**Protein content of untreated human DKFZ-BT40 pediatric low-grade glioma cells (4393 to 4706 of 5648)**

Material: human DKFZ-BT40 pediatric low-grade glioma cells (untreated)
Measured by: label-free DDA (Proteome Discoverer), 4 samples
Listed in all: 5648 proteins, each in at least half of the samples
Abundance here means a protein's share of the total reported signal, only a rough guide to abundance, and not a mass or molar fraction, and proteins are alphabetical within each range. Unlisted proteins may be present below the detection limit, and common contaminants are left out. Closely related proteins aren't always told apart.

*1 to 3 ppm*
AAR2 Protein AAR2 homolog
ABCA1 Phospholipid-transporting ATPase ABCA1
ABCB6 ATP-binding cassette sub-family B member 6
ABCC4 ATP-binding cassette sub-family C member 4
ACOX3 Peroxisomal acyl-coenzyme A oxidase 3
ADAM17 Disintegrin and metalloproteinase domain-containing protein 17
AGA N(4)-(beta-N-acetylglucosaminyl)-L-asparaginase
AGPAT1 1-acyl-sn-glycerol-3-phosphate acyltransferase alpha
AIFM2 Ferroptosis suppressor protein 1
AK4 Adenylate kinase 4, mitochondrial
ALG1 Chitobiosyldiphosphodolichol beta-mannosyltransferase
ANAPC1 Anaphase-promoting complex subunit 1
ANGEL2 Protein angel homolog 2
ANKIB1 Ankyrin repeat and IBR domain-containing protein 1
ANKS1A Ankyrin repeat and SAM domain-containing protein 1A
ANXA3 Annexin A3
ARFIP2 Arfaptin-2
ARHGAP12 Rho GTPase-activating protein 12
ARHGAP22 Rho GTPase-activating protein 22
ARHGAP24 Rho GTPase-activating protein 24
ARHGAP35 Rho GTPase-activating protein 35
ARL15 ADP-ribosylation factor-like protein 15
ASF1B Histone chaperone ASF1B
ASL Argininosuccinate lyase
ATE1 Arginyl-tRNA--protein transferase 1
ATF1 Cyclic AMP-dependent transcription factor ATF-1
ATF7 Cyclic AMP-dependent transcription factor ATF-7
ATP6V0C V-type proton ATPase 16 kDa proteolipid subunit c
ATP6V1D V-type proton ATPase subunit D
ATRN Attractin
AXL Tyrosine-protein kinase receptor UFO
BAD Bcl2-associated agonist of cell death
BCAR3 Breast cancer anti-estrogen resistance protein 3
BCL2L12 Bcl-2-like protein 12
BCL7C B-cell CLL/lymphoma 7 protein family member C
BICRA BRD4-interacting chromatin-remodeling complex-associated protein
BRD2 Bromodomain-containing protein 2
BRD8 Bromodomain-containing protein 8
BTN2A1 Butyrophilin subfamily 2 member A1
BTN3A3 Butyrophilin subfamily 3 member A3
C1orf52 UPF0690 protein C1orf52
C1S Complement C1s subcomponent
C2CD5 C2 domain-containing protein 5
C2orf49 Ashwin
CAND2 Cullin-associated NEDD8-dissociated protein 2
CCDC50 Coiled-coil domain-containing protein 50
CDC20 Cell division cycle protein 20 homolog
CDH11 Cadherin-11
CDH13 Cadherin-13
CDK13 Cyclin-dependent kinase 13
CDKN2A Cyclin-dependent kinase inhibitor 2A
CEMIP2 Cell surface hyaluronidase CEMIP2
CEP170B Centrosomal protein of 170 kDa protein B
CEP44 Centrosomal protein of 44 kDa
CFAP298 Cilia- and flagella-associated protein 298
CGAS Cyclic GMP-AMP synthase
CHPF2 Chondroitin sulfate glucuronyltransferase
CHRAC1 Chromatin accessibility complex protein 1
CMTM6 CKLF-like MARVEL transmembrane domain-containing protein 6
CMTR1 Cap-specific mRNA (nucleoside-2'-O-)-methyltransferase 1
CNNM4 Metal transporter CNNM4
CNOT10 CCR4-NOT transcription complex subunit 10
CNOT7 CCR4-NOT transcription complex subunit 7
COG4 Conserved oligomeric Golgi complex subunit 4
COG5 Conserved oligomeric Golgi complex subunit 5
COL5A1 Collagen alpha-1(V) chain
COMMD10 COMM domain-containing protein 10
COQ9 Ubiquinone biosynthesis protein COQ9, mitochondrial
CPEB4 Cytoplasmic polyadenylation element-binding protein 4
CRIPT Cysteine-rich PDZ-binding protein
CRYBG1 Beta/gamma crystallin domain-containing protein 1
CSNK1E Casein kinase I isoform epsilon
CSNK1G2 Casein kinase I isoform gamma-2
CTDSPL2 CTD small phosphatase-like protein 2
CTU2 Cytoplasmic tRNA 2-thiolation protein 2
DAGLB Diacylglycerol lipase-beta
DCAF16 DDB1- and CUL4-associated factor 16
DCAF6 DDB1- and CUL4-associated factor 6
DCUN1D5 DCN1-like protein 5
DDX54 ATP-dependent RNA helicase DDX54
DHX29 ATP-dependent RNA helicase DHX29
DHX36 ATP-dependent DNA/RNA helicase DHX36
DKK3 Dickkopf-related protein 3
DNAJC25 DnaJ homolog subfamily C member 25
DNER Delta and Notch-like epidermal growth factor-related receptor
DNM3 Dynamin-3
DOCK5 Dedicator of cytokinesis protein 5
DPY30 Protein dpy-30 homolog
DSN1 Kinetochore-associated protein DSN1 homolog
EAF1 ELL-associated factor 1
ELP6 Elongator complex protein 6
EMP3 Epithelial membrane protein 3
ENDOG Endonuclease G, mitochondrial
ERCC3 General transcription and DNA repair factor IIH helicase/translocase subunit XPB
ESS2 Splicing factor ESS-2 homolog
EXOC6B Exocyst complex component 6B
EXOC8 Exocyst complex component 8
FAH Fumarylacetoacetase
FAM168A Protein FAM168A
FAM169A Soluble lamin-associated protein of 75 kDa
FAM50B Protein FAM50B
FAR1 Fatty acyl-CoA reductase 1
FCGBP IgGFc-binding protein
FHL3 Four and a half LIM domains protein 3
FITM2 Acyl-coenzyme A diphosphatase FITM2
FST Follistatin
GCAT 2-amino-3-ketobutyrate coenzyme A ligase, mitochondrial
GCFC2 Intron Large complex component GCFC2
GLCE D-glucuronyl C5-epimerase
GLUL Glutamine synthetase
GMIP GEM-interacting protein
GNL3L Guanine nucleotide-binding protein-like 3-like protein
GPAA1 GPI-anchor transamidase component GPAA1
GPATCH4 G patch domain-containing protein 4
GPC6 Glypican-6
GRIPAP1 GRIP1-associated protein 1
GTPBP6 Putative GTP-binding protein 6
HDAC7 Histone deacetylase 7
HDHD3 Haloacid dehalogenase-like hydrolase domain-containing protein 3
HFE Hereditary hemochromatosis protein
HPF1 Histone PARylation factor 1
HRAS GTPase HRas
HYCC1 Hyccin
HYI Putative hydroxypyruvate isomerase
ICE1 Little elongation complex subunit 1
IGFBP5 Insulin-like growth factor-binding protein 5
IGFBP6 Insulin-like growth factor-binding protein 6
INCENP Inner centromere protein
INTS10 Integrator complex subunit 10
INTS5 Integrator complex subunit 5
INTS9 Integrator complex subunit 9
IRF9 Interferon regulatory factor 9
ISCA2 Iron-sulfur cluster assembly 2 homolog, mitochondrial
ITGA4 Integrin alpha-4
KCTD5 BTB/POZ domain-containing protein KCTD5
KDSR 3-ketodihydrosphingosine reductase
KLC4 Kinesin light chain 4
KSR1 Kinase suppressor of Ras 1
L3MBTL3 Lethal(3)malignant brain tumor-like protein 3
LACTB2 Endoribonuclease LACTB2
LETMD1 LETM1 domain-containing protein 1
LMCD1 LIM and cysteine-rich domains protein 1
LOXL3 Lysyl oxidase homolog 3
LRCH3 DISP complex protein LRCH3
LSG1 Large subunit GTPase 1 homolog
LSM1 U6 snRNA-associated Sm-like protein LSm1
LTV1 Protein LTV1 homolog
MALT1 Mucosa-associated lymphoid tissue lymphoma translocation protein 1
MAP2K4 Dual specificity mitogen-activated protein kinase kinase 4
MAPRE2 Microtubule-associated protein RP/EB family member 2
MAPT Microtubule-associated protein tau
MAST4 Microtubule-associated serine/threonine-protein kinase 4
MBOAT2 Membrane-bound glycerophospholipid O-acyltransferase 2
MCAT Malonyl-CoA-acyl carrier protein transacylase, mitochondrial
MED19 Mediator of RNA polymerase II transcription subunit 19
MED27 Mediator of RNA polymerase II transcription subunit 27
MED30 Mediator of RNA polymerase II transcription subunit 30
METTL14 N(6)-adenosine-methyltransferase non-catalytic subunit METTL14
METTL15 12S rRNA N(4)-cytidine methyltransferase METTL15
MICAL3 [F-actin]-monooxygenase MICAL3
MICU2 Calcium uptake protein 2, mitochondrial
MIDEAS Mitotic deacetylase-associated SANT domain protein
MORF4L2 Mortality factor 4-like protein 2
MPV17 Mitochondrial inner membrane protein Mpv17
MRPL32 Large ribosomal subunit protein bL32m
MSI1 RNA-binding protein Musashi homolog 1
MTCL2 Microtubule cross-linking factor 2
MTHFS 5-formyltetrahydrofolate cyclo-ligase
MTMR6 Phosphatidylinositol-3,5-bisphosphate 3-phosphatase MTMR6
MYADM Myeloid-associated differentiation marker
MYL9 Myosin regulatory light polypeptide 9
N4BP2 NEDD4-binding protein 2
NAB1 NGFI-A-binding protein 1
NAV3 Neuron navigator 3
NCOA2 Nuclear receptor coactivator 2
NFATC2IP NFATC2-interacting protein
NFIB Nuclear factor 1 B-type
NFYB Nuclear transcription factor Y subunit beta
NHEJ1 Non-homologous end-joining factor 1
NOC4L Nucleolar complex protein 4 homolog
NOL8 Nucleolar protein 8
NPR2 Atrial natriuretic peptide receptor 2
NR2C2AP Nuclear receptor 2C2-associated protein
NRIP1 Nuclear receptor-interacting protein 1
NSMCE4A Non-structural maintenance of chromosomes element 4 homolog A
NUP42 Nucleoporin NUP42
NUSAP1 Nucleolar and spindle-associated protein 1
NXN Nucleoredoxin
OLFML2A Olfactomedin-like protein 2A
PAK1 Serine/threonine-protein kinase PAK 1
PAM Peptidyl-glycine alpha-amidating monooxygenase
PAXBP1 PAX3- and PAX7-binding protein 1
PCDHGA9 Protocadherin gamma-A9
PCF11 Pre-mRNA cleavage complex 2 protein Pcf11
PDRG1 p53 and DNA damage-regulated protein 1
PEX1 Peroxisomal ATPase PEX1
PEX19 Peroxisomal biogenesis factor 19
PHAX Phosphorylated adapter RNA export protein
PHLDB2 Pleckstrin homology-like domain family B member 2
PIAS1 E3 SUMO-protein ligase PIAS1
PIP4K2B Phosphatidylinositol 5-phosphate 4-kinase type-2 beta
PIP5K1A Phosphatidylinositol 4-phosphate 5-kinase type-1 alpha
PLAT Tissue-type plasminogen activator
PLEKHF2 Pleckstrin homology domain-containing family F member 2
PM20D2 Xaa-Arg dipeptidase
PNPLA8 Calcium-independent phospholipase A2-gamma
POLR3C DNA-directed RNA polymerase III subunit RPC3
POTEKP Putative beta-actin-like protein 3
PPP2R5B Serine/threonine-protein phosphatase 2A 56 kDa regulatory subunit beta isoform
PPP3R1 Calcineurin subunit B type 1
PPP6R1 Serine/threonine-protein phosphatase 6 regulatory subunit 1
PPP6R2 Serine/threonine-protein phosphatase 6 regulatory subunit 2
PRIM1 DNA primase small subunit
PRSS23 Serine protease 23
PSMG4 Proteasome assembly chaperone 4
PTPRA Receptor-type tyrosine-protein phosphatase alpha
PTRH1 Peptidyl-tRNA hydrolase
Q1RMK2 (Bos taurus) IGHM protein
QNG1 Queuosine 5'-phosphate N-glycosylase/hydrolase
QRSL1 Glutamyl-tRNA(Gln) amidotransferase subunit A, mitochondrial
RAB3D Ras-related protein Rab-3D
RALGAPB Ral GTPase-activating protein subunit beta
RAP2C Ras-related protein Rap-2c
RASAL2 Ras GTPase-activating protein nGAP
RBM34 RNA-binding protein 34
REEP3 Receptor expression-enhancing protein 3
REFSEQ:XP_001252647 (Bos taurus) similar to endopin 2B
RETSAT All-trans-retinol 13,14-reductase
RIMOC1 RAB7A-interacting MON1-CCZ1 complex subunit 1
RIN2 Ras and Rab interactor 2
RNF113A E3 ubiquitin-protein ligase RNF113A
RNF126 E3 ubiquitin-protein ligase RNF126
RNF220 E3 ubiquitin-protein ligase RNF220
RNGTT mRNA-capping enzyme
RSBN1L Lysine-specific demethylase RSBN1L
SAP30 Histone deacetylase complex subunit SAP30
SCAP Sterol regulatory element-binding protein cleavage-activating protein
SELENOI Ethanolaminephosphotransferase 1
SEPTIN5 Septin-5
SERINC1 Serine incorporator 1
SERPINB9 Serpin B9
SFRP1 Secreted frizzled-related protein 1
SHPK Sedoheptulokinase
SIRPA Tyrosine-protein phosphatase non-receptor type substrate 1
SIRT3 NAD-dependent protein deacetylase sirtuin-3, mitochondrial
SLC16A2 Monocarboxylate transporter 8
SLC20A2 Sodium-dependent phosphate transporter 2
SLC25A17 Peroxisomal membrane protein PMP34
SLC25A19 Mitochondrial thiamine pyrophosphate carrier
SLC25A4 ADP/ATP translocase 1
SLC39A11 Zinc transporter ZIP11
SLC44A1 Choline transporter-like protein 1
SLC7A1 High affinity cationic amino acid transporter 1
SLC7A6OS Probable RNA polymerase II nuclear localization protein SLC7A6OS
SLC9A7 Sodium/hydrogen exchanger 7
SMAD4 Mothers against decapentaplegic homolog 4
SMAD5 Mothers against decapentaplegic homolog 5
SMARCD2 SWI/SNF-related matrix-associated actin-dependent regulator of chromatin subfamily D member 2
SNX18 Sorting nexin-18
SOX2 Transcription factor SOX-2
SP140L Nuclear body protein SP140-like protein
SPECC1 Cytospin-B
SRC Proto-oncogene tyrosine-protein kinase Src
SRGAP2 SLIT-ROBO Rho GTPase-activating protein 2
SRPK2 SRSF protein kinase 2
STX17 Syntaxin-17
SYNE1 Nesprin-1
TAB1 TGF-beta-activated kinase 1 and MAP3K7-binding protein 1
TANK TRAF family member-associated NF-kappa-B activator
TAPBPL Tapasin-related protein
TCF25 Ribosome quality control complex subunit TCF25
TDP1 Tyrosyl-DNA phosphodiesterase 1
THEM6 Protein THEM6
TIMM17A Mitochondrial import inner membrane translocase subunit Tim17-A
TIMMDC1 Complex I assembly factor TIMMDC1, mitochondrial
TIMP2 Metalloproteinase inhibitor 2
TLE5 TLE family member 5
TMEM192 Transmembrane protein 192
TMEM222 Transmembrane protein 222
TMT1A Thiol S-methyltransferase TMT1A
TNFAIP8 Tumor necrosis factor alpha-induced protein 8
TRAFD1 TRAF-type zinc finger domain-containing protein 1
TRIM24 Transcription intermediary factor 1-alpha
TRIM65 E3 ubiquitin-protein ligase TRIM65
TRMT61B tRNA (adenine(58)-N(1))-methyltransferase, mitochondrial
TRPM7 Transient receptor potential cation channel subfamily M member 7
TSC2 Tuberin
TSHZ3 Teashirt homolog 3
TSSC4 U5 small nuclear ribonucleoprotein TSSC4
TTC27 Tetratricopeptide repeat protein 27
TUBAL3 Tubulin alpha chain-like 3
TUBGCP4 Gamma-tubulin complex component 4
TXNL4A Thioredoxin-like protein 4A
UBE2E1 Ubiquitin-conjugating enzyme E2 E1
UBE2J1 Ubiquitin-conjugating enzyme E2 J1
UBL7 Ubiquitin-like protein 7
UQCC1 Ubiquinol-cytochrome c reductase complex assembly factor 1
UTP20 Small subunit processome component 20 homolog
VARS2 Valine--tRNA ligase, mitochondrial
VASN Vasorin
WDR48 WD repeat-containing protein 48
WDR70 WD repeat-containing protein 70
WIZ Protein Wiz
YBEY Endoribonuclease YbeY
YEATS4 YEATS domain-containing protein 4
YIPF2 Protein YIPF2
YTHDC2 3'-5' RNA helicase YTHDC2
ZFYVE19 Abscission/NoCut checkpoint regulator
ZHX3 Zinc fingers and homeoboxes protein 3
ZNF143 Zinc finger protein 143
ZNF185 Zinc finger protein 185
ZNF346 Zinc finger protein 346
ZNF579 Zinc finger protein 579
ZNG1C Zinc-regulated GTPase metalloprotein activator 1C